## ADH1 Alcohol dehydrogenase 1 in Gallus gallus [P23991]

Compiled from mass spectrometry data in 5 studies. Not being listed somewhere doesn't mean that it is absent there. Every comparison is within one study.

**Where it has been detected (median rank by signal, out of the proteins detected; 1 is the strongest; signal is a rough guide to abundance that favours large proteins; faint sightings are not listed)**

• liver	no. 32 of 3300 (2 studies, 31 to 34)
• blood plasma	no. 250 of 660 (1 study)
• DF-1 cells	no. 780 of 2800 (1 study)
• brain	no. 1200 of 6300 (1 study)
• skeletal muscle	no. 520 of 1000 (1 study)
• DF-1 cells (Gallus gallus with Infectious bursal disease virus)	no. 890 of 2900 (1 study)

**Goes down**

• blood plasma of Ross 308 broiler chickens | resilient vs susceptible birds, 48 h after H7N1 HPAIV infection | quantified only in susceptible 48 h (n=2)